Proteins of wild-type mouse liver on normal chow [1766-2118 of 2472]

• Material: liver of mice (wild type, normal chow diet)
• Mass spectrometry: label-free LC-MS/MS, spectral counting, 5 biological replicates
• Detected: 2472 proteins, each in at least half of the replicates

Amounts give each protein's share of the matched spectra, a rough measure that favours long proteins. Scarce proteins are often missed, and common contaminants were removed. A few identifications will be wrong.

Rank	Gene name	Name	Abundance (ppm)	Found in
1766	Vps45	Vacuolar protein sorting-associated protein 45	68	5/5
1767	Sepsecs	O-phosphoseryl-tRNA(Sec) selenium transferase	68	5/5
1768	Tars2	Threonine--tRNA ligase, mitochondrial	68	4/5
1769	Enpep	Glutamyl aminopeptidase	68	5/5
1770	Rangap1	Ran GTPase-activating protein 1	68	5/5
1771	Sphk2	Sphingosine kinase 2	68	5/5
1772	Eif4h	Eukaryotic translation initiation factor 4H	68	4/5
1773	Ppm1g	Protein phosphatase 1G	68	4/5
1774	Wdr61	WD repeat-containing protein 61	68	5/5
1775	Rbm3	RNA-binding protein 3	68	5/5
1776	Slc4a4	Electrogenic sodium bicarbonate cotransporter 1	67	5/5
1777	Orm1	Alpha-1-acid glycoprotein 1	67	5/5
1778	Cr1l	Complement component receptor 1-like protein	67	5/5
1779	Rab21	Ras-related protein Rab-21	67	5/5
1780	Ndufb7	NADH dehydrogenase [ubiquinone] 1 beta subcomplex subunit 7	67	5/5
1781	Nudt5	ADP-sugar pyrophosphatase	67	5/5
1782	Mrpl39	Large ribosomal subunit protein mL39	67	4/5
1783	Tsnax	Translin-associated protein X	67	4/5
1784	Clpp	ATP-dependent Clp protease proteolytic subunit, mitochondrial	67	5/5
1785	Tfam	Transcription factor A, mitochondrial	67	4/5
1786	Pla2g15	Lysosomal phospholipase A and acyltransferase	67	5/5
1787	Timmdc1	Complex I assembly factor TIMMDC1, mitochondrial	67	5/5
1788	Gnb1/Gnb2	Guanine nucleotide-binding protein G(I)/G(S)/G(T) subunit beta-1	67	5/5
1789	Abcg2	Broad substrate specificity ATP-binding cassette transporter ABCG2	67	5/5
1790	Armc1	Armadillo repeat-containing protein 1	67	5/5
1791	Dera	Deoxyribose-phosphate aldolase	67	4/5
1792	Brcc3	Lys-63-specific deubiquitinase BRCC36	67	5/5
1793	Puf60	Poly(U)-binding-splicing factor PUF60	67	4/5
1794	Api5	Apoptosis inhibitor 5	67	5/5
1795	Tsg101	Tumor susceptibility gene 101 protein	67	4/5
1796	Cmtr1	Cap-specific mRNA (nucleoside-2'-O-)-methyltransferase 1	67	5/5
1797	Crat	Carnitine O-acetyltransferase	67	5/5
1798	Rbm39	RNA-binding protein 39	67	5/5
1799	Stab2	Stabilin-2	67	5/5
1800	Fbxo21	F-box only protein 21	67	5/5
1801	Cad	Multifunctional protein CAD	67	4/5
1802	Ndufb3	NADH dehydrogenase [ubiquinone] 1 beta subcomplex subunit 3	67	4/5
1803	Sfxn5	Sideroflexin-5	67	4/5
1804	P06330	Ig heavy chain V region AC38 205.12	67	5/5
1805	Dcps	m7GpppX diphosphatase	67	5/5
1806	Mpc2	Mitochondrial pyruvate carrier 2	67	5/5
1807	Hexb	Beta-hexosaminidase subunit beta	66	5/5
1808	Rpl14	Large ribosomal subunit protein eL14	66	4/5
1809	Mlxipl	Carbohydrate-responsive element-binding protein	66	5/5
1810	Tiprl	TIP41-like protein	66	4/5
1811	Rdh16	Retinol dehydrogenase 16	66	5/5
1812	Eml4	Echinoderm microtubule-associated protein-like 4	66	5/5
1813	Ddx39a	ATP-dependent RNA helicase DDX39A	66	5/5
1814	Serpind1	Heparin cofactor 2	66	4/5
1815	Sdf2l1	Stromal cell-derived factor 2-like protein 1	66	5/5
1816	Tm7sf2	Delta(14)-sterol reductase TM7SF2	66	4/5
1817	Ermp1	Endoplasmic reticulum metallopeptidase 1	66	4/5
1818	Myh14	Myosin-14	66	4/5
1819	Hnrnpll	Heterogeneous nuclear ribonucleoprotein L-like	66	5/5
1820	Fbxo6	F-box only protein 6	66	5/5
1821	Prune1	Exopolyphosphatase PRUNE1	66	5/5
1822	Sh3bgrl	Adapter Sh3bgrl	66	5/5
1823	Arpc5	Actin-related protein 2/3 complex subunit 5	66	5/5
1824	Atpaf2	ATP synthase mitochondrial F1 complex assembly factor 2	66	5/5
1825	Mecp2	Methyl-CpG-binding protein 2	66	5/5
1826	Tagln2	Transgelin-2	66	5/5
1827	Coq3	Ubiquinone biosynthesis O-methyltransferase, mitochondrial	66	4/5
1828	Cpne1	Copine-1	62	5/5
1829	Tnpo1	Transportin-1	62	4/5
1830	Rbbp4	Histone-binding protein RBBP4	61	5/5
1831	Rpl24	Large ribosomal subunit protein eL24	61	5/5
1832	Cox15	Heme A synthase COX15	61	5/5
1833	Pdxdc1	Pyridoxal-dependent decarboxylase domain-containing protein 1	61	5/5
1834	Gltpd2	Glycolipid transfer protein domain-containing protein 2	61	5/5
1835	Snx1	Sorting nexin-1	61	5/5
1836	Sugt1	Protein SGT1 homolog	61	5/5
1837	Naa25	N-alpha-acetyltransferase 25, NatB auxiliary subunit	61	5/5
1838	Inf2	Inverted formin-2	61	5/5
1839	Nadsyn1	Glutamine-dependent NAD(+) synthetase	61	5/5
1840	Napg	Gamma-soluble NSF attachment protein	61	5/5
1841	Ppt1	Palmitoyl-protein thioesterase 1	61	5/5
1842	Dnajc11	DnaJ homolog subfamily C member 11	61	5/5
1843	Rbm17	Splicing factor 45	61	5/5
1844	Mapre1	Microtubule-associated protein RP/EB family member 1	61	5/5
1845	Ubxn4	UBX domain-containing protein 4	61	3/5
1846	Rsl1d1	Ribosomal L1 domain-containing protein 1	60	5/5
1847	Nt5c	5'(3')-deoxyribonucleotidase, cytosolic type	60	5/5
1848	Lsm2	U6 snRNA-associated Sm-like protein LSm2	60	5/5
1849	Set	Protein SET	60	5/5
1850	Fis1	Mitochondrial fission 1 protein	60	5/5
1851	Dhfr	Dihydrofolate reductase	60	5/5
1852	Preb	Prolactin regulatory element-binding protein	60	5/5
1853	Uba2	SUMO-activating enzyme subunit 2	60	5/5
1854	Slc25a20	Mitochondrial carnitine/acylcarnitine carrier protein	60	4/5
1855	Ppp2ca	Serine/threonine-protein phosphatase 2A catalytic subunit alpha isoform	60	5/5
1856	Mtus1	Microtubule-associated tumor suppressor 1 homolog	60	4/5
1857	Mtfr1l	Mitochondrial fission regulator 1-like	60	3/5
1858	Glyr1	Cytokine-like nuclear factor N-PAC	60	4/5
1859	Mmgt1	Membrane magnesium transporter 1	60	5/5
1860	Scyl2	SCY1-like protein 2	60	5/5
1861	Gnpnat1	Glucosamine 6-phosphate N-acetyltransferase	60	5/5
1862	Uap1	UDP-N-acetylhexosamine pyrophosphorylase	60	5/5
1863	Unc45a	Protein unc-45 homolog A	60	5/5
1864	Fkbp2	Peptidyl-prolyl cis-trans isomerase FKBP2	60	4/5
1865	Hspg2	Basement membrane-specific heparan sulfate proteoglycan core protein	60	4/5
1866	Atp5me	ATP synthase F(0) complex subunit e, mitochondrial	60	4/5
1867	Hspa4l	Heat shock 70 kDa protein 4L	60	5/5
1868	Luc7l	Putative RNA-binding protein Luc7-like 1	60	5/5
1869	Magoh	Protein mago nashi homolog	60	5/5
1870	Tmpo	Lamina-associated polypeptide 2, isoforms beta/delta/epsilon/gamma	60	5/5
1871	Eml2	Echinoderm microtubule-associated protein-like 2	60	5/5
1872	Sf3a3	Splicing factor 3A subunit 3	60	4/5
1873	Khdrbs1	KH domain-containing, RNA-binding, signal transduction-associated protein 1	59	5/5
1874	Epn1	Epsin-1	59	5/5
1875	Cpsf6	Cleavage and polyadenylation specificity factor subunit 6	59	5/5
1876	Man2c1	Alpha-mannosidase 2C1	59	5/5
1877	Atp6v0a1	V-type proton ATPase 116 kDa subunit a 1	59	5/5
1878	Mtif2	Translation initiation factor IF-2, mitochondrial	59	5/5
1879	Commd5	COMM domain-containing protein 5	59	5/5
1880	Aspscr1	Tether containing UBX domain for GLUT4	59	5/5
1881	Ist1	IST1 homolog	59	5/5
1882	Tsfm	Elongation factor Ts, mitochondrial	59	5/5
1883	Pgm2	Phosphopentomutase	59	5/5
1884	Fxr1	RNA-binding protein FXR1	59	4/5
1885	Pin4	Peptidyl-prolyl cis-trans isomerase NIMA-interacting 4	59	5/5
1886	Vps35l	VPS35 endosomal protein-sorting factor-like	59	5/5
1887	Septin11	Septin-11	59	3/5
1888	Cpped1	Serine/threonine-protein phosphatase CPPED1	59	5/5
1889	Serpinb1a	Leukocyte elastase inhibitor A	59	4/5
1890	Mtnd1	NADH-ubiquinone oxidoreductase chain 1	59	5/5
1891	Acad8	Isobutyryl-CoA dehydrogenase, mitochondrial	59	5/5
1892	Pip4k2c	Phosphatidylinositol 5-phosphate 4-kinase type-2 gamma	59	4/5
1893	Sqstm1	Sequestosome-1	59	4/5
1894	Mrps22	Small ribosomal subunit protein mS22	59	4/5
1895	Ppox	Protoporphyrinogen oxidase	59	5/5
1896	Poglut3	Protein O-glucosyltransferase 3	59	5/5
1897	Gigyf2	GRB10-interacting GYF protein 2	59	4/5
1898	Sf1	Splicing factor 1	58	3/5
1899	Ppil1	Peptidyl-prolyl cis-trans isomerase-like 1	58	5/5
1900	Stxbp2	Syntaxin-binding protein 2	58	5/5
1901	Larp1	La-related protein 1	58	4/5
1902	Erp29	Endoplasmic reticulum resident protein 29	58	4/5
1903	Cast	Calpastatin	58	5/5
1904	M6pr	Cation-dependent mannose-6-phosphate receptor	58	5/5
1905	Mrpl4	Large ribosomal subunit protein uL4m	58	3/5
1906	Mcu	Calcium uniporter protein, mitochondrial	58	5/5
1907	Washc4	WASH complex subunit 4	58	3/5
1908	Adrm1	Proteasomal ubiquitin receptor ADRM1	55	3/5
1909	Isoc2a	Isochorismatase domain-containing protein 2A	54	5/5
1910	Iqgap1	Ras GTPase-activating-like protein IQGAP1	54	5/5
1911	Scarb1	Scavenger receptor class B member 1	54	4/5
1912	Pycr3	Pyrroline-5-carboxylate reductase 3	54	5/5
1913	Mcat	Malonyl-CoA-acyl carrier protein transacylase, mitochondrial	54	5/5
1914	Ppp2r1b	Serine/threonine-protein phosphatase 2A 65 kDa regulatory subunit A beta isoform	54	5/5
1915	Hip1r	Huntingtin-interacting protein 1-related protein	53	5/5
1916	Oxr1	Oxidation resistance protein 1	53	5/5
1917	Stx18	Syntaxin-18	53	5/5
1918	Ampd2	AMP deaminase 2	53	5/5
1919	Eif4a3	Eukaryotic initiation factor 4A-III	53	5/5
1920	Afdn	Afadin	53	5/5
1921	Als2	Alsin	53	5/5
1922	Fubp1	Far upstream element-binding protein 1	53	5/5
1923	Znfx1	NFX1-type zinc finger-containing protein 1	53	4/5
1924	Arih2	E3 ubiquitin-protein ligase ARIH2	53	5/5
1925	Ero1b	ERO1-like protein beta	53	5/5
1926	Sf3a2	Splicing factor 3A subunit 2	53	5/5
1927	Birc6	Dual E2 ubiquitin-conjugating enzyme/E3 ubiquitin-protein ligase BIRC6	53	5/5
1928	Uchl5	Ubiquitin carboxyl-terminal hydrolase isozyme L5	53	5/5
1929	Dtx3l	E3 ubiquitin-protein ligase DTX3L	53	4/5
1930	Ostf1	Osteoclast-stimulating factor 1	53	5/5
1931	Ighg	Ig gamma-2A chain C region, A allele	53	3/5
1932	Gcsh	Glycine cleavage system H protein, mitochondrial	53	5/5
1933	Ublcp1	Ubiquitin-like domain-containing CTD phosphatase 1	52	5/5
1934	Myo1d	Unconventional myosin-Id	52	5/5
1935	Sec16b	Protein transport protein Sec16B	52	5/5
1936	Numb	Protein numb homolog	52	4/5
1937	Elovl2	Very long chain fatty acid elongase 2	52	5/5
1938	Rdh13	Retinol dehydrogenase 13	52	5/5
1939	Gfm2	Ribosome-releasing factor 2, mitochondrial	52	5/5
1940	Gorasp2	Golgi reassembly-stacking protein 2	52	4/5
1941	Q8VE95	UPF0598 protein C8orf82 homolog	52	5/5
1942	Odr4	Protein odr-4 homolog	52	5/5
1943	Acp6	Lysophosphatidic acid phosphatase type 6	52	5/5
1944	Kif21a/Kif21b	Kinesin-like protein KIF21A	52	5/5
1945	Mrps16	Small ribosomal subunit protein bS16m	52	4/5
1946	Tbcd	Tubulin-specific chaperone D	52	5/5
1947	Nup85	Nuclear pore complex protein Nup85	52	5/5
1948	Rac1	Ras-related C3 botulinum toxin substrate 1	52	3/5
1949	Srr	Serine racemase	52	5/5
1950	Rraga	Ras-related GTP-binding protein A	52	5/5
1951	Rsu1	Ras suppressor protein 1	52	5/5
1952	Rxra	Retinoic acid receptor RXR-alpha	52	4/5
1953	Ewsr1	RNA-binding protein EWS	52	5/5
1954	Bax	Apoptosis regulator BAX	52	5/5
1955	Arhgef1	Rho guanine nucleotide exchange factor 1	52	5/5
1956	Ube2h	Ubiquitin-conjugating enzyme E2 H	52	5/5
1957	Cfi	Complement factor I	52	4/5
1958	Fam210b	Protein FAM210B, mitochondrial	52	5/5
1959	Vcpip1	Deubiquitinating protein VCPIP1	52	5/5
1960	Cul3	Cullin-3	52	5/5
1961	Ruvbl2	RuvB-like 2	52	4/5
1962	Bgn	Biglycan	52	3/5
1963	Pex6	Peroxisomal ATPase PEX6	52	4/5
1964	Rilp	Rab-interacting lysosomal protein	52	5/5
1965	Grb14	Growth factor receptor-bound protein 14	52	4/5
1966	Pef1	Peflin	52	4/5
1967	Lss	Lanosterol synthase	52	4/5
1968	Gclm	Glutamate--cysteine ligase regulatory subunit	52	4/5
1969	Nmd3	60S ribosomal export protein NMD3	52	5/5
1970	Fbxo3	F-box only protein 3	52	5/5
1971	Srp14	Signal recognition particle 14 kDa protein	52	4/5
1972	Mat2a	S-adenosylmethionine synthase isoform type-2	52	5/5
1973	Spag9	C-Jun-amino-terminal kinase-interacting protein 4	52	5/5
1974	Manba	Beta-mannosidase	52	5/5
1975	U2af2	Splicing factor U2AF 65 kDa subunit	52	4/5
1976	Ktn1	Kinectin	52	5/5
1977	Dctn2	Dynactin subunit 2	52	5/5
1978	Tapbp	Tapasin	52	5/5
1979	Sec16a	Protein transport protein Sec16A	52	5/5
1980	Psmf1	Proteasome inhibitor PI31 subunit	52	4/5
1981	Tmed5	Transmembrane emp24 domain-containing protein 5	52	5/5
1982	Pak2	Serine/threonine-protein kinase PAK 2	52	5/5
1983	Ptms	Parathymosin	52	5/5
1984	Pdlim1	PDZ and LIM domain protein 1	51	4/5
1985	Pex11a	Peroxisomal membrane protein 11A	51	3/5
1986	Anxa3	Annexin A3	51	4/5
1987	Pnpla8	Calcium-independent phospholipase A2-gamma	51	4/5
1988	Smc1a	Structural maintenance of chromosomes protein 1A	51	4/5
1989	Rab5a	Ras-related protein Rab-5A	51	4/5
1990	Rer1	Protein RER1	51	3/5
1991	Flii	Protein flightless-1 homolog	51	4/5
1992	Gm2a	Ganglioside GM2 activator	51	5/5
1993	Nudt21	Cleavage and polyadenylation specificity factor subunit 5	51	4/5
1994	Cd47	Leukocyte surface antigen CD47	51	5/5
1995	Arpc4	Actin-related protein 2/3 complex subunit 4	51	3/5
1996	Rab32	Ras-related protein Rab-32	51	4/5
1997	Vac14	Protein VAC14 homolog	51	5/5
1998	Wdr26	WD repeat-containing protein 26	51	4/5
1999	Abca8b	ABC-type organic anion transporter ABCA8B	51	4/5
2000	Meak7	MTOR-associated protein MEAK7	51	3/5
2001	Tmem38b	Trimeric intracellular cation channel type B	51	3/5
2002	Slirp	SRA stem-loop-interacting RNA-binding protein, mitochondrial	47	3/5
2003	Lpp	Lipoma-preferred partner homolog	46	5/5
2004	Akr1e2	1,5-anhydro-D-fructose reductase	46	5/5
2005	Atp5mg	ATP synthase F(0) complex subunit g, mitochondrial	46	4/5
2006	Cfdp1	Craniofacial development protein 1	46	5/5
2007	Stim1	Stromal interaction molecule 1	46	5/5
2008	Nmt2	Glycylpeptide N-tetradecanoyltransferase 2	46	4/5
2009	Sdc1	Syndecan-1	46	5/5
2010	Scfd2	Sec1 family domain-containing protein 2	46	5/5
2011	Grb2	Growth factor receptor-bound protein 2	46	5/5
2012	Nr3c1	Glucocorticoid receptor	46	5/5
2013	Zc3h15	Zinc finger CCCH domain-containing protein 15	46	4/5
2014	Ndufaf2	NADH dehydrogenase [ubiquinone] 1 alpha subcomplex assembly factor 2	46	5/5
2015	Aqr	RNA helicase aquarius	46	4/5
2016	Plg	Plasminogen	46	5/5
2017	Rbks	Ribokinase	46	5/5
2018	Hras/Kras	GTPase HRas	46	5/5
2019	Ifi204	Interferon-activable protein 204	46	5/5
2020	Tcea1	Transcription elongation factor A protein 1	46	5/5
2021	Pds5b	Sister chromatid cohesion protein PDS5 homolog B	45	4/5
2022	Saysd1	SAYSvFN domain-containing protein 1	45	3/5
2023	Thoc2	THO complex subunit 2	45	4/5
2024	Tmem120a	Transmembrane protein 120A	45	5/5
2025	Serpinf1	Pigment epithelium-derived factor	45	5/5
2026	Gjb1	Gap junction beta-1 protein	45	5/5
2027	P01878	Ig alpha chain C region	45	3/5
2028	Pcmt1	Protein-L-isoaspartate(D-aspartate) O-methyltransferase	45	5/5
2029	Cox20	Cytochrome c oxidase assembly protein COX20, mitochondrial	45	5/5
2030	Hcfc1	Host cell factor 1	45	5/5
2031	Rps27l	Small ribosomal subunit protein eS27-like	45	4/5
2032	Macrod1	ADP-ribose glycohydrolase MACROD1	45	5/5
2033	Txn	Thioredoxin	45	3/5
2034	Aarsd1	Alanyl-tRNA editing protein Aarsd1	45	4/5
2035	Rragc/Rragd	Ras-related GTP-binding protein C	45	5/5
2036	Zfr	Zinc finger RNA-binding protein	45	4/5
2037	Pik3ap1	Phosphoinositide 3-kinase adapter protein 1	45	5/5
2038	Stx5	Syntaxin-5	45	5/5
2039	Mydgf	Myeloid-derived growth factor	45	5/5
2040	Mapk14	Mitogen-activated protein kinase 14	45	5/5
2041	Tinagl1	Tubulointerstitial nephritis antigen-like	45	5/5
2042	Mindy1	Ubiquitin carboxyl-terminal hydrolase MINDY-1	45	4/5
2043	Nolc1	Nucleolar and coiled-body phosphoprotein 1	45	4/5
2044	Nln	Neurolysin, mitochondrial	45	5/5
2045	Yme1l1	ATP-dependent zinc metalloprotease YME1L1	45	4/5
2046	Plbd2	Putative phospholipase B-like 2	45	4/5
2047	Elp4	Elongator complex protein 4	45	4/5
2048	Ttc36	Tetratricopeptide repeat protein 36	45	5/5
2049	Pin1	Peptidyl-prolyl cis-trans isomerase NIMA-interacting 1	45	4/5
2050	Adck5	Uncharacterized aarF domain-containing protein kinase 5	45	5/5
2051	Snrpb/Snrpn	Small nuclear ribonucleoprotein-associated protein B	45	5/5
2052	Elp1	Elongator complex protein 1	45	4/5
2053	Cyp20a1	Cytochrome P450 20A1	45	5/5
2054	Txndc15	Thioredoxin domain-containing protein 15	45	4/5
2055	Parva	Alpha-parvin	45	5/5
2056	Trabd	TraB domain-containing protein	45	5/5
2057	Fhit	Bis(5'-adenosyl)-triphosphatase	45	5/5
2058	Slc25a17	Peroxisomal membrane protein PMP34	45	5/5
2059	Eif1ax/Eif1a	Eukaryotic translation initiation factor 1A, X-chromosomal	45	5/5
2060	Tor1aip1	Torsin-1A-interacting protein 1	45	5/5
2061	Gnpda1	Glucosamine-6-phosphate deaminase 1	45	5/5
2062	Hs1bp3	HCLS1-binding protein 3	45	5/5
2063	Tfrc	Transferrin receptor protein 1	45	4/5
2064	Cops3	COP9 signalosome complex subunit 3	45	4/5
2065	Hm13	Minor histocompatibility antigen H13	45	4/5
2066	Gfpt1	Glutamine--fructose-6-phosphate aminotransferase [isomerizing] 1	45	4/5
2067	Prpf6	Pre-mRNA-processing factor 6	45	5/5
2068	Mov10	Putative helicase MOV-10	44	5/5
2069	Cstb	Cystatin-B	44	5/5
2070	Tymp	Thymidine phosphorylase	44	4/5
2071	Q5EBG8	Uncharacterized protein C1orf50 homolog	44	5/5
2072	Mrpl15	Large ribosomal subunit protein uL15m	44	4/5
2073	TCAIM	T-cell activation inhibitor, mitochondrial	44	5/5
2074	Dag1	Dystroglycan 1	44	4/5
2075	Kctd12	BTB/POZ domain-containing protein KCTD12	44	4/5
2076	Ldlr	Low-density lipoprotein receptor	44	5/5
2077	C9	Complement component C9	44	5/5
2078	Thtpa	Thiamine-triphosphatase	44	4/5
2079	Sarnp	SAP domain-containing ribonucleoprotein	44	4/5
2080	Appl1	DCC-interacting protein 13-alpha	44	5/5
2081	Exoc4	Exocyst complex component 4	44	4/5
2082	Cpn2	Carboxypeptidase N subunit 2	44	4/5
2083	Golph3	Golgi phosphoprotein 3	44	4/5
2084	Acbd3	Golgi resident protein GCP60	44	3/5
2085	Dhrs11	Dehydrogenase/reductase SDR family member 11	44	3/5
2086	Rps27	Small ribosomal subunit protein eS27	44	3/5
2087	Slc25a45	Solute carrier family 25 member 45	44	5/5
2088	Glrx	Glutaredoxin-1	44	5/5
2089	Ppp1r11	E3 ubiquitin-protein ligase PPP1R11	44	5/5
2090	Crip2	Cysteine-rich protein 2	44	5/5
2091	Gosr2	Golgi SNAP receptor complex member 2	44	3/5
2092	Prkacb	cAMP-dependent protein kinase catalytic subunit beta	44	3/5
2093	Csk	Tyrosine-protein kinase CSK	44	4/5
2094	Lpin2	Phosphatidate phosphatase LPIN2	44	3/5
2095	Gatd1	Glutamine amidotransferase-like class 1 domain-containing protein 1	44	3/5
2096	Pdcd4	Programmed cell death protein 4	44	3/5
2097	Yars2	Tyrosine--tRNA ligase, mitochondrial	38	5/5
2098	Ndufaf3	NADH dehydrogenase [ubiquinone] 1 alpha subcomplex assembly factor 3	38	3/5
2099	Akr1b8	Aldose reductase-related protein 2	38	4/5
2100	Csrp1	Cysteine and glycine-rich protein 1	38	3/5
2101	Ca8	Carbonic anhydrase-related protein	38	5/5
2102	Myh11	Myosin-11	38	5/5
2103	Apoo	MICOS complex subunit Mic26	38	5/5
2104	Ctdsp1	Carboxy-terminal domain RNA polymerase II polypeptide A small phosphatase 1	38	5/5
2105	Dhrs7	Dehydrogenase/reductase SDR family member 7	38	5/5
2106	Sec23ip	SEC23-interacting protein	38	4/5
2107	Mtor	Serine/threonine-protein kinase mTOR	38	5/5
2108	Vps51	Vacuolar protein sorting-associated protein 51 homolog	38	5/5
2109	Nelfb	Negative elongation factor B	38	5/5
2110	Mrpl46	Large ribosomal subunit protein mL46	38	5/5
2111	Eif2b4	Translation initiation factor eIF2B subunit delta	38	4/5
2112	Add3	Gamma-adducin	38	3/5
2113	Slc22a1/Slc22a2	Solute carrier family 22 member 1	38	3/5
2114	Tlcd2	TLC domain-containing protein 2	38	3/5
2115	Bin1	Myc box-dependent-interacting protein 1	38	3/5
2116	Rfk	Riboflavin kinase	38	4/5
2117	Srm	Spermidine synthase	38	4/5
2118	Adap2	Arf-GAP with dual PH domain-containing protein 2	38	4/5